## NADH-ubiquinone oxidoreductase chain 1 (ND1), Sus scrofa [A0A0U1RS44]

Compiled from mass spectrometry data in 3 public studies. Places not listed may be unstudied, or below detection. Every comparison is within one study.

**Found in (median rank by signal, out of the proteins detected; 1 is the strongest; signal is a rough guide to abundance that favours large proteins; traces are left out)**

- cecum	#330 of 3500 (1 study)
- duodenum	#380 of 3500 (1 study)
- proximal colon	#560 of 3500 (1 study)
- jejunum	#650 of 3500 (1 study)
- distal colon	#700 of 3200 (1 study)
- stomach fundus	#670 of 2400 (1 study)
- stomach pylorus	#780 of 3000 (1 study)
- longissimus dorsi muscle	#1800 of 5100 (1 study)
- pituitary gland	#4100 of 6400 (1 study)